AP2A1 (AP-2 complex subunit alpha) in Felis catus [A0ABI7ZEH1]

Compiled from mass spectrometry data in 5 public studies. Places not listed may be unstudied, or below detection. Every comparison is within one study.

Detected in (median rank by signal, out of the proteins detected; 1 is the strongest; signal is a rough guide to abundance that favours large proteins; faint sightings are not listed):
brain — no. 110 of 1300 (1 study)
renal cortex — no. 430 of 2600 (1 study)
renal medulla — no. 500 of 2400 (1 study)
connective tissue — no. 780 of 1800 (1 study)
oocytes — no. 1600 of 3200 (1 study)

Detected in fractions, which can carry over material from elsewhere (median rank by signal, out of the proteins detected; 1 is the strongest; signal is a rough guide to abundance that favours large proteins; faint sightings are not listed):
kidney, amyloid fibril extract — no. 100 of 390 (1 study)